Title: Homo sapiens OSBPL5, Oxysterol-binding protein-related protein 5

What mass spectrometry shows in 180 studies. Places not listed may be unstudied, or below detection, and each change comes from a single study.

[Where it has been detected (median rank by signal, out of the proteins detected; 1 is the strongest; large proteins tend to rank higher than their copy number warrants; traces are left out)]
* soleus muscle: no. 390 of 5800 (1 study)
* LS174T cells: no. 1200 of 6000 (1 study)
* bone marrow-derived mesenchymal stromal cells: no. 440 of 650 (1 study)
* OCI-AML3 cells: no. 1200 of 5200 (2 studies, 1100 to 1400)
* foreskin fibroblasts: no. 1600 of 7200 (1 study)
* HFFF-TERT fibroblasts (Homo sapiens with human cytomegalovirus): no. 2000 of 5800 (1 study)
* MRC-5 cells: no. 2000 of 5900 (1 study)
* MRC-5 cells (Homo sapiens with Simian adenovirus Y25 with Severe acute respiratory syndrome coronavirus 2): no. 2100 of 5900 (1 study)
* TIG-3 cells: no. 2300 of 6700 (1 study)
* fibroblasts (Homo sapiens with Murine respirovirus): no. 2500 of 7300 (1 study)
* SU.86.86 cells: no. 2600 of 7900 (1 study)
* NUGC-4 cells: no. 1400 of 2300 (1 study)
* fibroblasts (Homo sapiens with Human betaherpesvirus 5): no. 2500 of 6900 (1 study)
* fibroblasts: no. 2600 of 7000 (4 studies, 2100 to 4100)
* iPSC-derived neurons: no. 2800 of 8100 (3 studies, 2200 to 3300)
* dermal fibroblasts: no. 2400 of 5900 (5 studies, 1400 to 3700)
* bone marrow mesenchymal stromal cells: no. 2500 of 5800 (1 study)
* Flp-In T-REx 293 cells: no. 3100 of 8300 (1 study)
* ML-2 cells: no. 2600 of 5800 (1 study)
* SaOS-2 cells: no. 2800 of 7000 (1 study)
* mesangial cells: no. 2800 of 6800 (1 study)
* D283 Med cells: no. 3300 of 9600 (1 study)
* NB4 cells: no. 2800 of 6000 (1 study)
* HL-60 cells: no. 2800 of 5800 (2 studies, 1700 to 3900)
* PSN1 cells: no. 3500 of 8900 (1 study)
* skin fibroblasts: no. 2800 of 5700 (3 studies, 1800 to 3700)
* MCF10A cells: no. 3200 of 7300 (4 studies, 2300 to 4100)
* SUM159PT cells: no. 3100 of 6800 (2 studies, 3000 to 3200)
* MV4-11 cells: no. 3200 of 7000 (4 studies, 2100 to 3500)
* N/TERT-1 keratinocytes: no. 3200 of 6900 (1 study)
* HFF-1 cells: no. 3300 of 7200 (2 studies, 2400 to 4200)
* 1321N1 cells: no. 4100 of 11000 (1 study)
* iPSC-derived astrocytes: no. 3300 of 6900 (2 studies, 2000 to 4500)
* SKM-1 cells: no. 3100 of 6000 (1 study)
* iPSC-derived neural cells: no. 3600 of 8300 (1 study)
* prostate cancer cells: no. 4000 of 9600 (1 study)
* AsPC-1 cells: no. 3300 of 6700 (1 study)
* HFF-1 cells (Homo sapiens with Human betaherpesvirus 5): no. 2900 of 5100 (1 study)
* synovial fibroblasts: no. 3200 of 6000 (1 study)
* placenta barrier model: no. 3500 of 7000 (1 study)
* THP-1 cells: no. 3200 of 5900 (5 studies, 2000 to 3900)
* valve interstitial cells: no. 3700 of 7600 (1 study)
* astrocytes (Homo sapiens with Human immunodeficiency virus 1 with Severe acute respiratory syndrome coronavirus 2): no. 3200 of 5600 (1 study)
* AML cells: no. 3300 of 6200 (2 studies, 2800 to 3900)
* mesenchymal stem cells: no. 3500 of 6900 (2 studies, 2500 to 4600)
* astrocytes (Homo sapiens with Severe acute respiratory syndrome coronavirus 2): no. 3200 of 5600 (1 study)
* head and neck squamous cell carcinoma tumor: no. 4200 of 9200 (1 study)
* bone marrow mesenchymal stem cells: no. 2800 of 4000 (1 study)
* embryoid bodies: no. 3700 of 7200 (1 study)
* iPSC-derived cortical neurons: no. 3000 of 4600 (1 study)
* Mono-Mac-6 cells: no. 3400 of 6000 (1 study)
* KG-1 cells: no. 3500 of 6000 (1 study)
* KYSE-270 cells: no. 4100 of 8300 (1 study)
* MM1 cells: no. 3500 of 5900 (1 study)
* LNCaP cells: no. 4000 of 7600 (2 studies, 2700 to 5300)
* cultured breast cell line: no. 3800 of 6900 (1 study)
* astrocytes: no. 3500 of 5600 (1 study)
* SH-SY5Y cells: no. 4300 of 8400 (3 studies, 1600 to 4800)
* induced neurons: no. 4100 of 7600 (3 studies, 2100 to 4100)
* induced pluripotent stem cells: no. 4100 of 7700 (4 studies, 3700 to 4500)
* LS180 cells: no. 4900 of 11000 (1 study)
* TEX cells: no. 3900 of 6800 (1 study)
* LM2 cells: no. 4000 of 7400 (1 study)
* MDA-MB-468 cells: no. 4900 of 11000 (1 study)
* HaCaT cells: no. 4500 of 9000 (2 studies, 4300 to 4700)
* cholangiocytes: no. 4100 of 7500 (1 study)
* MD55A3 cells: no. 4200 of 7700 (1 study)
* MM6 cells: no. 3700 of 5900 (1 study)
* trophectoderm-like cells: no. 4500 of 8600 (1 study)
* PLB-985 cells: no. 3800 of 5900 (1 study)
* organotypic epidermis: no. 4000 of 6700 (1 study)
* HT-29 cells: no. 4700 of 9100 (3 studies, 4200 to 4700)
* pericytes: no. 4000 of 6500 (1 study)
* HFFF-TERT fibroblasts (Homo sapiens with Human betaherpesvirus 5): no. 4100 of 7000 (2 studies, 3100 to 5100)
* KG-1a cells: no. 3800 of 6000 (1 study)
* HFFF-TERT fibroblasts: no. 4100 of 6900 (2 studies, 3900 to 4300)
* HUVEC: no. 4700 of 8900 (2 studies, 4400 to 4900)
* glioma stem cells: no. 4200 of 7000 (1 study)
* HFFF-TERT fibroblasts (Homo sapiens with Vaccinia virus): no. 4100 of 6900 (2 studies, 4000 to 4200)
* MDA-MB-231 cells: no. 4800 of 9300 (4 studies, 3000 to 6400)
* dermal microvascular endothelial cells: no. 4100 of 6700 (2 studies, 3900 to 4300)
* kidney endothelial cells: no. 4600 of 8500 (1 study)
* liver sinusoidal endothelial cells: no. 4200 of 6800 (1 study)
* lung endothelial cells: no. 4700 of 8500 (1 study)
* BT-20 cells: no. 4600 of 8100 (1 study)
* hepatic stellate cells: no. 4100 of 6400 (1 study)
* PL-21 cells: no. 3900 of 5700 (1 study)
* iPSC-derived dopaminergic neurons: no. 4800 of 8800 (1 study)
* U2OS cells: no. 4400 of 7500 (6 studies, 2900 to 5000)
* GAMG cells: no. 4200 of 6600 (1 study)
* cardiac endothelial cells: no. 4800 of 8400 (1 study)
* pericytes (Homo sapiens with Human immunodeficiency virus 1 with Severe acute respiratory syndrome coronavirus 2): no. 4200 of 6500 (1 study)
* iPSC-derived cardiomyocytes: no. 5500 of 11000 (1 study)
* liver endothelial cells: no. 4800 of 8400 (1 study)
* KM12 cells: no. 4300 of 6700 (1 study)
* pericytes (Homo sapiens with Severe acute respiratory syndrome coronavirus 2): no. 4200 of 6500 (1 study)
* peripheral blood leukemia cells: no. 4000 of 5800 (1 study)
* fibroblasts (Homo sapiens with human cytomegalovirus): no. 4300 of 6600 (1 study)
* A549 cells: no. 4800 of 8100 (3 studies, 3500 to 5200)
* HEK293T cells: no. 5000 of 8500 (2 studies, 4600 to 5300)
* QBI-293 cells: no. 4500 of 7000 (1 study)
* GP2d cells: no. 4500 of 6700 (1 study)
* endothelial colony forming cells: no. 5000 of 8300 (1 study)
* brain endothelial cells: no. 5100 of 8500 (1 study)
* RKO cells: no. 4600 of 7000 (1 study)
* VCaP cells: no. 4700 of 7100 (1 study)
* GSC456 glioblastoma stem cells: no. 4700 of 7000 (1 study)
* mammary xenograft tumor (Homo sapiens with Mus musculus): no. 5100 of 8100 (1 study)
* iPSC-derived astrocytes (Homo sapiens with JC polyomavirus): no. 4900 of 7600 (1 study)
* colon goblet cells: no. 4700 of 6800 (1 study)
* leukemic stem/progenitor cells: no. 5000 of 7800 (1 study)
* synovial membrane: no. 4700 of 7000 (1 study)
* breast tumor: no. 4700 of 6700 (1 study)
* IMR-90 cells: no. 5000 of 7500 (1 study)
* KM12C cells: no. 4700 of 6800 (1 study)
* HT-1080 cells: no. 5300 of 8500 (2 studies, 5100 to 5500)
* A-498 cells: no. 5000 of 7400 (1 study)
* aortic endothelial cells: no. 5400 of 8600 (1 study)
* SK-MEL-28 cells: no. 6100 of 11000 (1 study)
* OV231 cells: no. 5000 of 7200 (1 study)
* SK-MEL-2 cells: no. 5300 of 8000 (1 study)
* HCT116 cells: no. 5900 of 9600 (2 studies, 5500 to 6200)
* SK-N-BE(2) cells: no. 5200 of 7600 (1 study)
* blood outgrowth endothelial cells: no. 5500 of 8300 (1 study)
* ARPE-19 cells: no. 5500 of 8300 (1 study)
* LS1034 cells: no. 5400 of 7900 (1 study)
* MAST109 cells: no. 5700 of 8700 (1 study)
* lentoid bodies: no. 5800 of 8700 (1 study)
* cultured cancer cells: no. 5700 of 8300 (1 study)
* MIA PaCa-2 cells: no. 5800 of 8600 (1 study)
* SW1463 cells: no. 5900 of 8600 (1 study)
* lung: no. 6300 of 9800 (2 studies, 5500 to 7200)
* colorectal tumor: no. 6500 of 10000 (1 study)
* Huh7 cells: no. 6800 of 11000 (1 study)
* embryonic stem cells: no. 6200 of 9000 (1 study)

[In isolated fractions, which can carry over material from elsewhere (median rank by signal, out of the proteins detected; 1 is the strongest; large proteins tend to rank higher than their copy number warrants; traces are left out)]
* HEK293T cells, REEP5-positive ER membrane vesicles: no. 1100 of 3700 (1 study)
* fibroblasts, organelles (Homo sapiens with Murine respirovirus): no. 1600 of 6700 (1 study)
* fibroblasts, organelles: no. 1600 of 6700 (1 study)
* glioblastoma cells, mitochondria-associated membranes: no. 1900 of 7500 (1 study)

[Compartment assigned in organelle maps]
* endoplasmic reticulum: MRC-5 cells, HFFF2 cells, U2OS cells, THP-1 cells, iNeurons, A549 cells

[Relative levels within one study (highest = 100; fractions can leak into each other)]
* pleura cancer cell lines 100, thyroid cancer cells 92, bone cancer cell lines 77, central nervous system cancer cell lines 74, down to haematopoietic and lymphoid cancer cell lines 33
* SK-BR-3 cells 100, MCF7 cells 57, LCC2 cells 51, HCC1569 cells 44, down to BT-549 cells 31
* MDA-MB-157 cells 100, T47D cells 68, HCC1419 cells 65, MCF7 cells 62, down to CAL-51 cells 30
* MDA-MB-453 cells 100, HCC1599 cells 56, HCC2157 cells 54, MDA-MB-468 cells 52, down to BT-549 cells 32
* foreskin fibroblasts 100, embryoid bodies 32, induced pluripotent stem cells 20
* foreskin fibroblasts 100, embryoid bodies 69, embryonic stem cells 40
* OCI-AML3 cells 100, ML-2 cells 27, NB4 cells 23, SKM-1 cells 20, down to Kasumi-1 cells 3
* COG-LL-317 cells 100, HPB-ALL cells 73, CCRF-CEM cells 70, COG-LL-332h cells 70, down to NALM-6 cells 11
* SU.86.86 cells 100, KYSE-270 cells 40, COR-L24 cells 1, TT cells 1
* U2OS cells 100, HCT116 cells 63, RPE1 cells 56, HEK293T cells 21
* AsPC-1 cells 100, MIA PaCa-2 cells 6, SW1990 cells 2
* fractions of HEK293T cells: REEP5-positive ER membrane vesicles 100, microsomes 16, whole 9
* fractions of HEK293T cells: SEC61b-positive ER membrane vesicles 100, microsomes 28, whole 16

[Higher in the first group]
* 6 Gy irradiation (48 h) vs untreated, in PBRM1 knockout cells — human 1BR3-hTERT immortalized fibroblasts — 1.3× (n=2)
* vemurafenib (24 h) vs untreated — human A375 melanoma cells — 1.8× (n=3)
* gefitinib (48 h) vs untreated, both with control siRNA — human A431 epidermoid carcinoma cells — 1.4× (n=3)
* doxycycline-induced EWSR1-FLI1 knockdown vs untreated — human A673 Ewing sarcoma cells with doxycycline-inducible EWSR1-FLI1 shRNA — 2.3× (n=3)
* osteogenic induction for 14 days vs growth medium (day 0), mock control cells — human ASC/TERT1 adipose-derived mesenchymal stem cells carrying an empty vector — 1.5× (n=3)
* adipogenic differentiation (14 days) vs undifferentiated — human bone marrow-derived mesenchymal stromal cells expanded in culture — 4.1× (n=5)
* triple-negative breast tumor vs matched adjacent non-tumor tissue — surgically resected breast tissue from patients with triple-negative breast cancer — 1.6× (n=9)
* cortical organoids (IDMA medium) vs undifferentiated iPSCs — 10-week cortical organoids differentiated from human induced pluripotent stem cells vs human induced pluripotent stem cells (UCLiOO017-A-1 line) — quantified only in IDMA organoid (n=3)
* cortical organoids (BrainPhys medium) vs undifferentiated iPSCs — 10-week cortical organoids differentiated from human induced pluripotent stem cells vs human induced pluripotent stem cells (UCLiOO017-A-1 line) — quantified only in BrainPhys organoid (n=3)
* embryoid bodies vs iPSCs — embryoid bodies differentiated from human hi12 iPSCs vs human hi12 induced pluripotent stem cells — 1.5× (n=3)
* embryoid body differentiation vs undifferentiated stem cells — embryoid bodies differentiated from human HS980 embryonic stem cells vs human HS980 embryonic stem cells — 1.7× (n=3)
* Torin2 (24 h) vs DMSO — human HMC3 microglial cells — 1.6× (n=3)
* Ngn2-induced neurons (18 days) vs hiPSCs — human hiPSC-derived Ngn2-induced neurons vs human hiPSCs — 24× (n=2)
* day 1 vs day 0 of neuronal differentiation — H9 human embryonic stem cells differentiating into induced neurons by NGN2 induction — 3.1× (n=2)
* day 2 vs day 0 of neuronal differentiation — H9 human embryonic stem cells differentiating into induced neurons by NGN2 induction — 2.9× (n=2)
* day 4 vs day 0 of neuronal differentiation — H9 human embryonic stem cells differentiating into induced neurons by NGN2 induction — 1.6× (n=2)
* day 6 vs day 0 of neuronal differentiation — H9 human embryonic stem cells differentiating into induced neurons by NGN2 induction — 1.5× (n=2); this study has 2 more such comparisons
* day 7 of neuronal induction vs undifferentiated iPSCs — human iPSC-derived cells carrying doxycycline-inducible NGN2, cultured feeder-free — 2.9× (n=3)
* day 14 of neuronal induction vs undifferentiated iPSCs — human iPSC-derived cells carrying doxycycline-inducible NGN2, cultured feeder-free — 2.6× (n=3)
* day 17 of differentiation vs day 0 — human induced pluripotent stem cells differentiated into keratinocytes in culture — 1.5× (n=5)
* day 3 of neuronal differentiation vs undifferentiated iPSCs — human KOLF2.1J iPSCs differentiated into neurons in culture — 2.1× (n=5)
* day 7 of neuronal differentiation vs undifferentiated iPSCs — human KOLF2.1J iPSCs differentiated into neurons in culture — 7.1× (n=5)
* day 10 of neuronal differentiation vs undifferentiated iPSCs — human KOLF2.1J iPSCs differentiated into neurons in culture — 6× (n=5)
* day 14 of neuronal differentiation vs undifferentiated iPSCs — human KOLF2.1J iPSCs differentiated into neurons in culture — 5.9× (n=5); this study has 2 more such comparisons
* palbociclib (7 days) vs DMSO, in serum-containing medium — human MDA-MB-231 breast cancer cells — 2.2× (n=2)
* EZH2 inhibitor vs DMSO — human OCI-Ly18 diffuse large B cell lymphoma cells — 4.1× (n=4)
* DOT1L inhibitor plus EZH2 inhibitor vs DMSO — human OCI-Ly18 diffuse large B cell lymphoma cells — 3.8× (n=4)
* 500 nM brequinar (7 days) vs DMSO — human PaTu-8902 pancreatic cancer cells — 1.6× (n=3)
* TA shRNA knockdown vs no knockdown, both with doxycycline for 9 days — human WaGa Merkel cell carcinoma cells — 11× (n=3)

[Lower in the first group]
* 22Rv1 prostate cancer cells vs benign RWPE-1 cells, both in MEM — human 22Rv1 prostate cancer cells vs human RWPE-1 benign prostate epithelial cells — 3.1× (n=3)
* adrenocortical tumour vs normal adrenal tissue — adrenal gland tissue from children — 2.1× (n=32)
* 20 µM E2 vs untreated — human BT474 breast cancer cells — 4.7× (n=4)
* invasive carcinoma vs FOXJ1-negative epithelium — laser-microdissected epithelial cells from human fallopian tube lesions and high-grade serous carcinoma — 2.1× (n=6)
* BRG1 knockout after 8 months vs early time point — human HCT116 colorectal cancer cells — 1.5× (n=2)
* hypoxia (1% O2, 1 week) vs normoxia (21% O2) — human HEK293 wild-type cells — quantified only in Normoxia (n=3)
* MLN4924 (2 µM, 24 h) vs DMSO — human HEK293T cells — 1.5× (n=3)
* HCMV infection (48 h) vs mock, in wild-type cells — human HFF-1 foreskin fibroblasts — 1.8× (n=4)
* Inflachromene (5 days) vs untreated — proliferative early-passage human IMR90 lung fibroblasts — 1.6× (n=3)
* DMAG-17 (3 days) vs untreated — proliferative early-passage human IMR90 lung fibroblasts — 5.3× (n=3)
* induced hepatocytes vs iPSCs, both control — induced hepatocytes differentiated from human iPSCs in culture vs human induced pluripotent stem cells — quantified only in iPSC control (n=5)
* iPSC 201B7 vs parental dermal fibroblasts — human induced pluripotent stem cells 201B7 vs human dermal fibroblasts HDF1388 in culture — 5.7× (n=3)
* hepatocellular carcinoma vs intrahepatic cholangiocarcinoma on normal liver — fresh-frozen tumour tissue from patients with liver or bile duct cancers — 2.9× (n=6)
* compound T (48 h) vs DMSO — human LNCaP cells — 1.5× (n=3)
* large cell neuroendocrine carcinoma vs adenocarcinoma — early-stage non-small cell lung cancer tumours — 1.4× (n=10)
* tamoxifen-resistant (TAMR) vs parental, both serum-starved and unstimulated — human MCF7 breast cancer cells — 1.9× (n=3)
* tamoxifen-resistant (TAMR) cells with 4-hydroxytamoxifen vs parental cells in normal medium — human MCF7 breast cancer cells — 2× (n=3)
* PC3 prostate cancer cells vs benign RWPE-1 cells, both in MEM — human PC3 prostate cancer cells vs human RWPE-1 benign prostate epithelial cells — 1.6× (n=3)
* rosiglitazone vs DMSO (4 days) — in vitro differentiated human SGBS adipocytes — 1.9× (n=4)
* 10 µM TBBPS vs DMSO (4 days) — in vitro differentiated human SGBS adipocytes — 2× (n=4)
* 10 µM TCBPS vs DMSO (4 days) — in vitro differentiated human SGBS adipocytes — 1.8× (n=4)
* rosiglitazone vs DMSO (8 days) — in vitro differentiated human SGBS adipocytes — 2.1× (n=3); this study has 2 more such comparisons
* 20 nm ammonium gold nanoparticles (15 µg/mL, 24 h) vs untreated — undifferentiated human THP-1 monocytic cells — 1.8× (n=3)

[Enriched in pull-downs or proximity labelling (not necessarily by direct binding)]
* TurboID-TMEM120A vs TurboID-NES — streptavidin pull-downs from ER membrane fractions of human HEK293T cells treated with oleic acid — 8.8× (n=3)
* 1 µM XO44 probe vs no probe (DMSO only) — XO44 probe pull-downs from human MV4-11 cells — quantified only in Probe only (n=2)
* 673A-Ald probe pull-down vs DMSO no-probe control — streptavidin pull-downs from human cells with doxycycline-induced NRAS Q61R expression after 14 days of senescence induction — quantified only in 673A-Ald probe (n=4)

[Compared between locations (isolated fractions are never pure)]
* fibroblasts vs iPSCs — Homo sapiens — 4.9× higher (n=3)
* foreskin fibroblasts vs H9 embryonic stem cells — Homo sapiens — 2.1× higher (n=3)
* foreskin fibroblasts vs HS980 embryonic stem cells — Homo sapiens — 2.5× higher (n=3)
* hepatic stellate cells vs hepatocytes — Homo sapiens — quantified only in Stellate cells (n=3)
* nucleus vs cytosol — human neural stem cells — 1.5× higher (n=4)
* fibroblast-like synoviocytes vs mesenchymal stromal cells — Homo sapiens — 1.8× lower (n=5)

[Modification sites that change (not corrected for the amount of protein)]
* S12 phosphorylation (Q9H0X9): 10% serum (10 min) vs untreated — human cardiac myocytes (HCM) in culture — 2× lower (n=4)
* S12 phosphorylation (Q9H0X9): 2 µM rosiglitazone vs solvent control — differentiated human SGBS adipocytes at day 12 — 3.6× lower (n=4)
* S312 phosphorylation (Q9H0X9): cisplatin for 24 h vs untreated, V5 control cells — human OVCAR5 ovarian cancer cells — 3.3× higher (n=4)
* S312 phosphorylation (Q9H0X9): DYRK1B-SFB overexpression (doxycycline, 36 h) vs DYRK1B control line — human RPE1 epithelial cells — 1.5× higher (n=2)
* S325 and/or S327 and/or S330 phosphorylation (Q9H0X9): vvDD-IL2 vaccinia virus infection vs mock — human PANC-1 pancreatic carcinoma cells — 1.5× higher (n=4)
* S35 phosphorylation (Q9H0X9): 10% serum (10 min) vs untreated — human HaCaT cells — 68× higher (n=4)
* S35 phosphorylation (Q9H0X9): 10% serum (10 min) vs untreated — human ML-1 cells — 55× higher (n=4)
* S44 phosphorylation (Q9H0X9): 10% serum (10 min) vs untreated — human cardiac myocytes (HCM) in culture — 20× higher (n=4)
* S67 phosphorylation (Q9H0X9): cisplatin for 24 h vs untreated, V5 control cells — human OVCAR5 ovarian cancer cells — 2.8× higher (n=4)
* S747 phosphorylation (Q9H0X9): hypoxia and glucose deprivation vs normoxia and glucose-replete — human 5637 bladder cancer cells — 2.6× lower (n=3)
* S747 phosphorylation (Q9H0X9): hypoxia and glucose deprivation vs normoxia and glucose-replete — human T24 bladder cancer cells — 2× lower (n=3)
* S88 phosphorylation (Q9H0X9): 30 min anti-IgM stimulation vs unstimulated, both with DMSO solvent — human BL-2 Burkitt lymphoma cells — 1.6× higher (n=2)
* T314 phosphorylation (Q9H0X9): DYRK1B-SFB overexpression (doxycycline, 36 h) vs DYRK1B control line — human RPE1 epithelial cells — 5.9× higher (n=2)
* T64 phosphorylation (Q9H0X9): cisplatin for 24 h vs untreated, V5-CT45 cells — human OVCAR5 ovarian cancer cells — 3.9× higher (n=4)
* T743 phosphorylation (Q9H0X9): 10% serum (10 min) vs untreated — human cardiac myocytes (HCM) in culture — 3.3× higher (n=4)
* Y106 phosphorylation (Q9H0X9): SCF (30 min) vs untreated — human skin-derived mast cells cultured from skin — 1.9× higher (n=3)
* Y106 phosphorylation (Q9H0X9): SCF (30 min) vs untreated — human skin-derived mast cells cultured from foreskin tissue — 1.9× higher (n=3)